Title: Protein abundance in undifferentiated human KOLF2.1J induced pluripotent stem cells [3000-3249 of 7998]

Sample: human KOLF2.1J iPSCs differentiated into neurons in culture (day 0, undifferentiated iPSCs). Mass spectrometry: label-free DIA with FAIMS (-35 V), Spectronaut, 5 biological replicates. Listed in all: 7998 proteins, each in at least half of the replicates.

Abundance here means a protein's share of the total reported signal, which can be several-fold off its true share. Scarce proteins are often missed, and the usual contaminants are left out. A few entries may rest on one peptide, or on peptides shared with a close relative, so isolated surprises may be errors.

Rank	Gene	Protein id	Protein name	Amount (ppm)
3000	ZNF281	Q9Y2X9	Zinc finger protein 281	40
3001	ORMDL2/ORMDL1	Q53FV1	ORM1-like protein 2	40
3002	ATP2B3	Q16720	Plasma membrane calcium-transporting ATPase 3	40
3003	GRB7	Q14451	Growth factor receptor-bound protein 7	40
3004	AP3S1	F5H459	AP complex subunit sigma	40
3005	SEPTIN8	Q92599	Septin-8	40
3006	EHD2	Q9NZN4	EH domain-containing protein 2	40
3007	CPD	O75976	Carboxypeptidase D	40
3008	APAF1	O14727	Apoptotic protease-activating factor 1	40
3009	DUS3L	Q96G46	tRNA-dihydrouridine(47) synthase [NAD(P)(+)]-like	40
3010	CNNM3	Q8NE01	Metal transporter CNNM3	40
3011	CKAP2	Q8WWK9	Cytoskeleton-associated protein 2	40
3012	NSDHL	Q15738	Sterol-4-alpha-carboxylate 3-dehydrogenase, decarboxylating	40
3013	MRPS30	Q9NP92	Large ribosomal subunit protein mL65	40
3014	COG2	Q14746	Conserved oligomeric Golgi complex subunit 2	40
3015	MIOS	Q9NXC5	GATOR2 complex protein MIOS	40
3016	SRPK2	P78362	SRSF protein kinase 2	40
3017	EYA3	Q99504	Protein phosphatase EYA3	40
3018	CCNY	Q8ND76	Cyclin-Y	40
3019	OARD1	Q9Y530	ADP-ribose glycohydrolase OARD1	40
3020	NUB1	Q9Y5A7	NEDD8 ultimate buster 1	40
3021	CNOT4	O95628	CCR4-NOT transcription complex subunit 4	39
3022	VTI1B	Q9UEU0	Vesicle transport through interaction with t-SNAREs homolog 1B	39
3023	HPS6	Q86YV9	BLOC-2 complex member HPS6	39
3024	VPS16	Q9H269	Vacuolar protein sorting-associated protein 16 homolog	39
3025	ARAF	P10398	Serine/threonine-protein kinase A-Raf	39
3026	DHCR7	Q9UBM7	7-dehydrocholesterol reductase	39
3027	KATNB1	Q9BVA0	Katanin p80 WD40 repeat-containing subunit B1	39
3028	GOSR2	O14653	Golgi SNAP receptor complex member 2	39
3029	RECQL	P46063	ATP-dependent DNA helicase Q1	39
3030	UBE2I	P63279	SUMO-conjugating enzyme UBC9	39
3031	INTS5	Q6P9B9	Integrator complex subunit 5	39
3032	BCKDHB	P21953	2-oxoisovalerate dehydrogenase subunit beta, mitochondrial	39
3033	CUEDC2	Q9H467	CUE domain-containing protein 2	39
3034	GET4	Q7L5D6	Golgi to ER traffic protein 4 homolog	39
3035	ITPK1	Q13572	Inositol-tetrakisphosphate 1-kinase	39
3036	UTP11	Q9Y3A2	Probable U3 small nucleolar RNA-associated protein 11	39
3037	XRCC4	Q13426	DNA repair protein XRCC4	39
3038	TBC1D13	Q9NVG8	TBC1 domain family member 13	39
3039	HERC1	H0YLG2	HECT and RLD domain containing E3 ubiquitin protein ligase family member 1	39
3040	PHLDB1	Q86UU1	Pleckstrin homology-like domain family B member 1	39
3041	MRPS22	P82650	Small ribosomal subunit protein mS22	39
3042	PPP4R1	Q8TF05	Serine/threonine-protein phosphatase 4 regulatory subunit 1	39
3043	LYN	P07948	Tyrosine-protein kinase Lyn	39
3044	PKM	H3BR70		39
3045	SMG1	Q96Q15	Serine/threonine-protein kinase SMG1	39
3046	LSM2	Q9Y333	U6 snRNA-associated Sm-like protein LSm2	39
3047	PTPN1	P18031	Tyrosine-protein phosphatase non-receptor type 1	39
3048	PAXBP1	Q9Y5B6	PAX3- and PAX7-binding protein 1	39
3049	PCYT1A	P49585	Choline-phosphate cytidylyltransferase A	39
3050	CARM1	Q86X55	Histone-arginine methyltransferase CARM1	39
3051	COG5	Q9UP83	Conserved oligomeric Golgi complex subunit 5	39
3052	MFN2	O95140	Mitofusin-2	39
3053	COX6C	P09669	Cytochrome c oxidase subunit 6C	39
3054	TBC1D23	Q9NUY8	TBC1 domain family member 23	39
3055	DRG2	P55039	Developmentally-regulated GTP-binding protein 2	39
3056	ATP2B4	P23634	Plasma membrane calcium-transporting ATPase 4	39
3057	PAM16	A0A0A6YYL4	Coronin	39
3058	CBLL1	Q75N03	E3 ubiquitin-protein ligase Hakai	39
3059	RER1	O15258	Protein RER1	39
3060	PLD2	O14939	Phospholipase D2	39
3061	C8orf82	Q6P1X6	UPF0598 protein C8orf82	38
3062	SORCS3	Q9UPU3	VPS10 domain-containing receptor SorCS3	38
3063	ACOT13	Q9NPJ3	Acyl-coenzyme A thioesterase 13	38
3064	AUH	Q13825	Methylglutaconyl-CoA hydratase, mitochondrial	38
3065	ZNF687	Q8N1G0	Zinc finger protein 687	38
3066	FAM124A	Q86V42	Protein FAM124A	38
3067	PPIL1	Q9Y3C6	Peptidyl-prolyl cis-trans isomerase-like 1	38
3068	NDUFA6	P56556	NADH dehydrogenase [ubiquinone] 1 alpha subcomplex subunit 6	38
3069	MGST2	Q99735	Microsomal glutathione S-transferase 2	38
3070	CMIP	Q8IY22	C-Maf-inducing protein	38
3071	GOLIM4	O00461	Golgi integral membrane protein 4	38
3072	CCNB1	P14635	G2/mitotic-specific cyclin-B1	38
3073	AHDC1	Q5TGY3	Transcription factor Gibbin	38
3074	MORC2	Q9Y6X9	ATPase MORC2	38
3075	CDK6	Q00534	Cyclin-dependent kinase 6	38
3076	EPHB4	P54760	Ephrin type-B receptor 4	38
3077	OXNAD1	Q96HP4	Oxidoreductase NAD-binding domain-containing protein 1	38
3078	CEP131	Q9UPN4	Centrosomal protein of 131 kDa	38
3079	CD81	P60033	CD81 antigen	38
3080	RNF213	Q63HN8	E3 ubiquitin-protein ligase RNF213	38
3081	SEC14L1	Q92503	SEC14-like protein 1	38
3082	MICALL1	Q8N3F8	MICAL-like protein 1	38
3083	YIPF4	Q9BSR8	Protein YIPF4	38
3084	KIF21A	Q7Z4S6	Kinesin-like protein KIF21A	38
3085	SLC12A7	Q9Y666	Solute carrier family 12 member 7	38
3086	PCLAF	Q15004	PCNA-associated factor	38
3087	INO80E	Q8NBZ0	INO80 complex subunit E	38
3088	HCCS	P53701	Holocytochrome c-type synthase	38
3089	KMT5C	Q86Y97	Histone-lysine N-methyltransferase KMT5C	38
3090	OGFOD1	Q8N543	Prolyl 3-hydroxylase OGFOD1	38
3091	CENATAC	Q86UT8	Centrosomal AT-AC splicing factor	38
3092	GLE1	Q53GS7	mRNA export factor GLE1	38
3093	AHNAK2	Q8IVF2	Protein AHNAK2	38
3094	VCPIP1	Q96JH7	Deubiquitinating protein VCPIP1	38
3095	AKAP8	O43823	A-kinase anchor protein 8	38
3096	PHF8	Q9UPP1	Histone lysine demethylase PHF8	38
3097	SRP54	P61011	Signal recognition particle subunit SRP54	38
3098	WASHC5	Q12768	WASH complex subunit 5	38
3099	MOV10	Q9HCE1	Helicase MOV-10	37
3100	POFUT2	Q9Y2G5	GDP-fucose protein O-fucosyltransferase 2	37
3101	ABHD11	Q8NFV4	sn-1-specific diacylglycerol lipase ABHD11	37
3102	VPS26A	O75436	Vacuolar protein sorting-associated protein 26A	37
3103	SUMF1	Q8NBK3	Formylglycine-generating enzyme	37
3104	DHX8	Q14562	ATP-dependent RNA helicase DHX8	37
3105	CD59	P13987	CD59 glycoprotein	37
3106	PPP2R1B	P30154	Serine/threonine-protein phosphatase 2A 65 kDa regulatory subunit A beta isoform	37
3107	NUMBL	Q9Y6R0	Numb-like protein	37
3108	ANLN	Q9NQW6	Anillin	37
3109	JADE3	Q92613	Protein Jade-3	37
3110	DLGAP4	Q9Y2H0	Disks large-associated protein 4	37
3111	ASF1B	Q9NVP2	Histone chaperone ASF1B	37
3112	FANCI	Q9NVI1	Fanconi anemia group I protein	37
3113	PTPMT1	Q8WUK0	Phosphatidylglycerophosphatase and protein-tyrosine phosphatase 1	37
3114	GM2A	P17900	Ganglioside GM2 activator	37
3115	NOL7	Q9UMY1	U3 small nucleolar RNA-associated protein NOL7	37
3116	MAP7D3	Q8IWC1	MAP7 domain-containing protein 3	37
3117	RRM2B	Q7LG56	Ribonucleoside-diphosphate reductase subunit M2 B	37
3118	SIRT6	Q8N6T7	NAD-dependent protein deacylase sirtuin-6	37
3119	ISY1	Q9ULR0	Pre-mRNA-splicing factor ISY1 homolog	37
3120	PBX1	P40424	Pre-B-cell leukemia transcription factor 1	37
3121	FHOD1	Q9Y613	FH1/FH2 domain-containing protein 1	37
3122	CORO2A	Q92828	Coronin-2A	37
3123	RBM8A	Q9Y5S9	RNA-binding protein 8A	37
3124	CDH2	P19022	Cadherin-2	37
3125	SUOX	P51687	Sulfite oxidase, mitochondrial	37
3126	CACNA2D1	P54289	Voltage-dependent calcium channel subunit alpha-2/delta-1	37
3127	TRAPPC1	Q9Y5R8	Trafficking protein particle complex subunit 1	37
3128	BLM	P54132	RecQ-like DNA helicase BLM	37
3129	ELP2	Q6IA86	Elongator complex protein 2	37
3130	PKN1	Q16512	Serine/threonine-protein kinase N1	37
3131	TRIOBP	Q9H2D6	TRIO and F-actin-binding protein	37
3132	COQ6	Q9Y2Z9	Ubiquinone biosynthesis monooxygenase COQ6, mitochondrial	37
3133	FAM120B	Q96EK7	Constitutive coactivator of peroxisome proliferator-activated receptor gamma	37
3134	SCAF8	Q9UPN6	SR-related and CTD-associated factor 8	37
3135	EFHD2	Q96C19	EF-hand domain-containing protein D2	37
3136	HACL1	Q9UJ83	2-hydroxyacyl-CoA lyase 1	37
3137	DCP1B	Q8IZD4	mRNA-decapping enzyme 1B	37
3138	BEND3	Q5T5X7	BEN domain-containing protein 3	37
3139	RNF138	Q8WVD3	E3 ubiquitin-protein ligase RNF138	37
3140	RPUSD3	Q6P087	Mitochondrial mRNA pseudouridine synthase RPUSD3	37
3141	MRPS15	P82914	Small ribosomal subunit protein uS15m	37
3142	COX17	Q14061	Cytochrome c oxidase copper chaperone	37
3143	DNAJC19	Q96DA6	Mitochondrial import inner membrane translocase subunit TIM14	37
3144	GPHN	Q9NQX3	Gephyrin	37
3145	MAGED4	Q96JG8	Melanoma-associated antigen D4	37
3146	ASS1	P00966	Argininosuccinate synthase	37
3147	TMX4	Q9H1E5	Thioredoxin-related transmembrane protein 4	37
3148	PDE5A	O76074	cGMP-specific 3',5'-cyclic phosphodiesterase	37
3149	DHPS	P49366	Deoxyhypusine synthase	37
3150	MMP14	P50281	Matrix metalloproteinase-14	37
3151	PRR14L	Q5THK1	Protein PRR14L	36
3152	NFE2L2	C9J0Y1	Nuclear factor erythroid 2-related factor 2	36
3153	LCK	P06239	Tyrosine-protein kinase Lck	36
3154	COA1	Q9GZY4	Cytochrome c oxidase assembly factor 1 homolog	36
3155	SNRNP27	Q8WVK2	U4/U6.U5 small nuclear ribonucleoprotein 27 kDa protein	36
3156	WDR3	Q9UNX4	WD repeat-containing protein 3	36
3157	MCM3AP	O60318	Germinal-center associated nuclear protein	36
3158	NEDD1	Q8NHV4	Protein NEDD1	36
3159	GYS1	P13807	Glycogen [starch] synthase, muscle	36
3160	LPCAT4	Q643R3	Lysophospholipid acyltransferase LPCAT4	36
3161	ZMYM4	Q5VZL5	Zinc finger MYM-type protein 4	36
3162	AACS	Q86V21	Acetoacetyl-CoA synthetase	36
3163	PIK3C3	Q8NEB9	Phosphatidylinositol 3-kinase catalytic subunit type 3	36
3164	UBR7	Q8N806	Putative E3 ubiquitin-protein ligase UBR7	36
3165	HIGD1A	Q9Y241	HIG1 domain family member 1A, mitochondrial	36
3166	GAK	O14976	Cyclin-G-associated kinase	36
3167	ZC3H7B	Q9UGR2	Zinc finger CCCH domain-containing protein 7B	36
3168	FSD1	Q9BTV5	Fibronectin type III and SPRY domain-containing protein 1	36
3169	CAPN5	O15484	Calpain-5	36
3170	XXYLT1	Q8NBI6	Xyloside xylosyltransferase 1	36
3171	FBLN1	P23142	Fibulin-1	36
3172	AMFR	Q9UKV5	E3 ubiquitin-protein ligase AMFR	36
3173	MARK3	P27448	MAP/microtubule affinity-regulating kinase 3	36
3174	CLK2	P49760	Dual specificity protein kinase CLK2	36
3175	ARHGAP12	Q8IWW6	Rho GTPase-activating protein 12	36
3176	EIPR1	Q53HC9	EARP and GARP complex-interacting protein 1	36
3177	SCAMP1	O15126	Secretory carrier-associated membrane protein 1	36
3178	PPP1R2	P41236	Protein phosphatase inhibitor 2	36
3179	PAGR1	Q9BTK6	PAXIP1-associated glutamate-rich protein 1	36
3180	DCAF1	Q9Y4B6	DDB1- and CUL4-associated factor 1	36
3181	NDUFS6	O75380	NADH dehydrogenase [ubiquinone] iron-sulfur protein 6, mitochondrial	36
3182	AFG2A	Q8NB90	ATPase family gene 2 protein homolog A	36
3183	XPNPEP3	Q9NQH7	Xaa-Pro aminopeptidase 3	36
3184	TMEM106B	Q9NUM4	Transmembrane protein 106B	36
3185	MYADM	Q96S97	Myeloid-associated differentiation marker	36
3186	ADGRL2	O95490	Adhesion G protein-coupled receptor L2	36
3187	KCMF1	Q9P0J7	E3 ubiquitin-protein ligase KCMF1	36
3188	SNIP1	Q8TAD8	Smad nuclear-interacting protein 1	36
3189	NRF1	Q16656	Nuclear respiratory factor 1	36
3190	POMK	Q9H5K3	Protein O-mannose kinase	36
3191	HRAS	P01112	GTPase HRas	36
3192	SLC4A7	C9JRP1	Anion exchange protein	36
3193	ASPH	Q12797	Aspartyl/asparaginyl beta-hydroxylase	36
3194	ASAP3	Q8TDY4	Arf-GAP with SH3 domain, ANK repeat and PH domain-containing protein 3	36
3195	FMR1	A0A087WXI3	Fragile X messenger ribonucleoprotein 1	36
3196	CREB1	P16220	Cyclic AMP-responsive element-binding protein 1	35
3197	OCIAD1	Q9NX40	OCIA domain-containing protein 1	35
3198	GYG2	O15488	Glycogenin-2	35
3199	DDX23	Q9BUQ8	Probable ATP-dependent RNA helicase DDX23	35
3200	WDCP	Q9H6R7	WD repeat and coiled-coil-containing protein	35
3201	SORCS2	Q96PQ0	VPS10 domain-containing receptor SorCS2	35
3202	MLST8	Q9BVC4	Target of rapamycin complex subunit LST8	35
3203	MAP4K5	Q9Y4K4	Mitogen-activated protein kinase kinase kinase kinase 5	35
3204	GSE1	Q14687	Genetic suppressor element 1	35
3205	NUS1	Q96E22	Dehydrodolichyl diphosphate synthase complex subunit NUS1	35
3206	GALM	Q96C23	Galactose mutarotase	35
3207	NR6A1	Q15406	Nuclear receptor subfamily 6 group A member 1	35
3208	NRDE2	Q9H7Z3	Nuclear exosome regulator NRDE2	35
3209	PTRH2	Q9Y3E5	Peptidyl-tRNA hydrolase 2, mitochondrial	35
3210	MLF2	Q15773	Myeloid leukemia factor 2	35
3211	PHF21B	Q96EK2	PHD finger protein 21B	35
3212	JAM3	Q9BX67	Junctional adhesion molecule C	35
3213	TTC27	Q6P3X3	Tetratricopeptide repeat protein 27	35
3214	MED15	Q96RN5	Mediator of RNA polymerase II transcription subunit 15	35
3215	KIF23	Q02241	Kinesin-like protein KIF23	35
3216	USP4	Q13107	Ubiquitin carboxyl-terminal hydrolase 4	35
3217	CDC6	Q99741	Cell division control protein 6 homolog	35
3218	RASAL2	Q9UJF2	Ras GTPase-activating protein nGAP	35
3219	SERPINE2	P07093	Glia-derived nexin	35
3220	CNOT3	O75175	CCR4-NOT transcription complex subunit 3	35
3221	JPH1	Q9HDC5	Junctophilin-1	35
3222	NUDT16	Q96DE0	U8 snoRNA-decapping enzyme	35
3223	POLR1B	Q9H9Y6	DNA-directed RNA polymerase I subunit RPA2	35
3224	DCP2	Q8IU60	m7GpppN-mRNA hydrolase	35
3225	MGA	Q8IWI9	MAX gene-associated protein	35
3226	CFL2	Q9Y281	Cofilin-2	35
3227	MAP2K4	P45985	Dual specificity mitogen-activated protein kinase kinase 4	35
3228	TRUB1	Q8WWH5	Pseudouridylate synthase TRUB1	35
3229	ARHGAP5	A0A0A0MSK6		35
3230	DESI2	Q9BSY9	Deubiquitinase DESI2	35
3231	BRWD3	Q6RI45	Bromodomain and WD repeat-containing protein 3	35
3232	MTHFS	P49914	5-formyltetrahydrofolate cyclo-ligase	35
3233	BUD31	P41223	Protein BUD31 homolog	35
3234	PLEKHF1	Q96S99	Pleckstrin homology domain-containing family F member 1	35
3235	TMX2	Q9Y320	Thioredoxin-related transmembrane protein 2	35
3236	CARMIL1	Q5VZK9	F-actin-uncapping protein LRRC16A	35
3237	DMAP1	Q9NPF5	DNA methyltransferase 1-associated protein 1	35
3238	PCYT2	Q99447	Ethanolamine-phosphate cytidylyltransferase	35
3239	NCAPD3	P42695	Condensin-2 complex subunit D3	35
3240	ILKAP	Q9H0C8	Integrin-linked kinase-associated serine/threonine phosphatase 2C	35
3241	USP48	Q86UV5	Ubiquitin carboxyl-terminal hydrolase 48	35
3242	MSH3	P20585	DNA mismatch repair protein Msh3	35
3243	POGLUT3	Q7Z4H8	Protein O-glucosyltransferase 3	35
3244	PIP4K2C	Q8TBX8	Phosphatidylinositol 5-phosphate 4-kinase type-2 gamma	35
3245	ARPP19	P56211	cAMP-regulated phosphoprotein 19	35
3246	SLC27A3	Q5K4L6	Long-chain fatty acid transport protein 3	35
3247	MT-CO2	P00403	Cytochrome c oxidase subunit 2	35
3248	GAMT	Q14353	Guanidinoacetate N-methyltransferase	35
3249	FTH1	P02794	Ferritin heavy chain	35